Title: Rat L6 myoblasts after one day of differentiation compared with undifferentiated myoblasts: membrane-enriched proteome (1 to 153 of 615)

L6 rat myoblasts were induced to differentiate by lowering serum from 10% to 2%, and cells were compared after one day with undifferentiated cells. The sodium carbonate-insoluble material pelleted by ultracentrifugation was analysed, which enriches for membrane proteins.

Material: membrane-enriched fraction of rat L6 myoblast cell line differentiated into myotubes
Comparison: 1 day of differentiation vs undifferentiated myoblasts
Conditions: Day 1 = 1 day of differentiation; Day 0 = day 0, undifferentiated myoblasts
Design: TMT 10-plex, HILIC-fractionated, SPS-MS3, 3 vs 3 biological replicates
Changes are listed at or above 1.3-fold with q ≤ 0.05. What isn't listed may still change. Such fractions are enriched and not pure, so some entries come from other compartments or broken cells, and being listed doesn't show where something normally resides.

Of 6207 proteins compared, 314 were higher and 301 lower in “Day 1” than in “Day 0”.

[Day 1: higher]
Ass1 | 3.6x, 3/3 agree
Lsmem1 | 3.5x, 3/3 agree
Tnnc2 | 3.3x, 2/2 agree
Folr1 | 3.1x, 3/3 agree
Tnni2 | 3x, 3/3 agree
Tnnt3 | 3x, 3/3 agree
Srl | 2.9x, 3/3 agree
Tnnc1 | 2.8x, 3/3 agree
Smyd1 | 2.6x, 3/3 agree
Itgb1bp2 | 2.5x, 3/3 agree
Cacng1 | 2.4x, 3/3 agree
Cyp46a1 | 2.3x, 3/3 agree
Tmem38a | 2.3x, 3/3 agree
Jsrp1 | 2.3x, 3/3 agree
Chrna1 | 2.3x, 3/3 agree
Upk1a | 2.3x, 3/3 agree
Myh1 | 2.2x, 3/3 agree
Vamp1 | 2.2x, 3/3 agree
Tnnt2 | 2.2x, 3/3 agree
Hrc | 2.2x, 3/3 agree
Slc43a2 | 2.2x, 3/3 agree
Ckm | 2.1x, 3/3 agree
Srpk3 | 2.1x, 3/3 agree
Chrnd | 2.1x, 3/3 agree
Tnni1 | 2.1x, 3/3 agree
Cacnb1 | 2.1x, 3/3 agree
Pbxip1 | 2.1x, 3/3 agree
Fgf13 | 2.1x, 3/3 agree
Casq2 | 2x, 3/3 agree
Gyg1 | 2x, 3/3 agree
Slc25a37 | 2x, 3/3 agree
Myl4 | 2x, 3/3 agree
Trim55 | 2x, 3/3 agree
C1qtnf5 | 2x, 3/3 agree
Kcnn3 | 2x, 3/3 agree
Dlgap4 | 1.9x, 3/3 agree
Unc45b | 1.9x, 3/3 agree
Myoz2 | 1.9x, 3/3 agree
Des | 1.9x, 2/2 agree
Slc29a1 | 1.9x, 3/3 agree
Tead4 | 1.9x, 3/3 agree
Ldb3 | 1.9x, 3/3 agree
Sorcs2 | 1.9x, 3/3 agree
Chrng | 1.9x, 3/3 agree
Erbb3 | 1.8x, 3/3 agree
Camk2a | 1.8x, 3/3 agree
Gprc5c | 1.8x, 3/3 agree
Mybph | 1.8x, 3/3 agree
Igfbp6 | 1.8x, 3/3 agree
Slc25a29 | 1.8x, 3/3 agree
Tmem182 | 1.8x, 3/3 agree
RGD1562165 | 1.8x, 2/2 agree
Actc1 | 1.8x, 3/3 agree
LOC291543 | 1.8x, 2/2 agree
Rnf217 | 1.8x, 3/3 agree
Ube2d1 | 1.8x, 3/3 agree
Rnf11l1 | 1.8x, 2/2 agree
Kremen1 | 1.8x, 3/3 agree
Cacna2d1 | 1.7x, 3/3 agree
Csrp3 | 1.7x, 3/3 agree
Entpd4 | 1.7x, 3/3 agree
Atp2a1 | 1.7x, 3/3 agree
Slc2a4 | 1.7x, 3/3 agree
Ehbp1l1 | 1.7x, 3/3 agree
Flvcr2 | 1.7x, 3/3 agree
Jpt1 | 1.7x, 3/3 agree
Art1 | 1.7x, 3/3 agree
LOC100361913 | 1.7x, 3/3 agree
Myl11 | 1.7x, 3/3 agree
Tm6sf1 | 1.7x, 3/3 agree
Atp1a2 | 1.7x, 3/3 agree
Creld2 | 1.7x, 3/3 agree
Phf6 | 1.7x, 3/3 agree
Tmem38b | 1.7x, 3/3 agree
Ryr1 | 1.7x, 3/3 agree
Chrnb1 | 1.7x, 3/3 agree
Mettl1 | 1.6x, 2/2 agree

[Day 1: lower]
C3 | 3.8x, 3/3 agree
Npr3 | 2.8x, 3/3 agree
Sema4b | 2.6x, 3/3 agree
ifitm3 | 2.2x, 3/3 agree
Dhrs9 | 2.1x, 3/3 agree
Rab3d | 2.1x, 2/2 agree
Ggta1 | 2.1x, 2/2 agree
Dpep2 | 2x, 3/3 agree
Unc5b | 2x, 3/3 agree
Thbs2 | 2x, 3/3 agree
Fads1 | 2x, 3/3 agree
Cyr61 | 2x, 3/3 agree
Fads2 | 2x, 3/3 agree
Serpine1 | 1.9x, 3/3 agree
Cox16 | 1.9x, 3/3 agree
Sdc1 | 1.9x, 3/3 agree
Adam12 | 1.9x, 3/3 agree
Plaur | 1.8x, 3/3 agree
Cd109 | 1.8x, 3/3 agree
Avpr1a | 1.8x, 3/3 agree
B3gnt2 | 1.8x, 2/2 agree
Pdgfrb | 1.8x, 3/3 agree
Lrrc15 | 1.7x, 3/3 agree
Cd48 | 1.7x, 3/3 agree
Thbs1 | 1.7x, 3/3 agree
Lox | 1.7x, 3/3 agree
Pcdh19 | 1.7x, 3/3 agree
Ptgfrn | 1.7x, 3/3 agree
Vldlr | 1.7x, 3/3 agree
Fxyd5 | 1.7x, 3/3 agree
Chst11 | 1.7x, 2/2 agree
Rftn1 | 1.7x, 3/3 agree
Iqgap3 | 1.7x, 3/3 agree
Rbm3 | 1.7x, 3/3 agree
Plau | 1.7x, 3/3 agree
Nrp2 | 1.6x, 3/3 agree
Plxdc1 | 1.6x, 3/3 agree
Cpne2 | 1.6x, 3/3 agree
Eva1b | 1.6x, 3/3 agree
Baiap2 | 1.6x, 3/3 agree
Duox1 | 1.6x, 3/3 agree
Fzd1 | 1.6x, 3/3 agree
Diaph3 | 1.6x, 2/2 agree
Ephb4 | 1.6x, 3/3 agree
Fth1 | 1.6x, 3/3 agree
Ly49s5 | 1.6x, 3/3 agree
Stom | 1.6x, 3/3 agree
Dnajc9 | 1.6x, 3/3 agree
Alcam | 1.6x, 3/3 agree
Sepn1 | 1.6x, 3/3 agree
Coro1a | 1.6x, 3/3 agree
Lrrc8e | 1.6x, 3/3 agree
Rnf157 | 1.6x, 3/3 agree
Ece1 | 1.6x, 3/3 agree
Tspan7 | 1.6x, 3/3 agree
Itga11 | 1.6x, 3/3 agree
Itpripl2 | 1.6x, 3/3 agree
Thy1 | 1.6x, 3/3 agree
Cpn1 | 1.6x, 3/3 agree
Reep4 | 1.6x, 3/3 agree
Cd9 | 1.6x, 3/3 agree
Asf1b | 1.6x, 3/3 agree
St3gal4 | 1.6x, 3/3 agree
Ankh | 1.6x, 3/3 agree
Top2a | 1.6x, 3/3 agree
Enpp1 | 1.6x, 3/3 agree
Wisp1 | 1.6x, 3/3 agree
Ahnak | 1.6x, 3/3 agree
Ppwd1 | 1.6x, 3/3 agree
Spry1 | 1.5x, 3/3 agree
Ttc28 | 1.5x, 3/3 agree
Tpbg | 1.5x, 3/3 agree
Spn | 1.5x, 3/3 agree
Ttyh3 | 1.5x, 3/3 agree
Kirrel1 | 1.5x, 3/3 agree
Gypc | 1.5x, 3/3 agree

Fast and slow troponins, acetylcholine receptor subunits CHRNA1 and CHRND, and creatine kinase M already rise after one day. Among the falls are complement C3, PAI-1 (Serpine1), CYR61, thrombospondins and PDGF receptor beta, several of which are serum-responsive. Because the differentiation medium also contains less serum, part of the change may reflect serum reduction rather than myogenesis itself.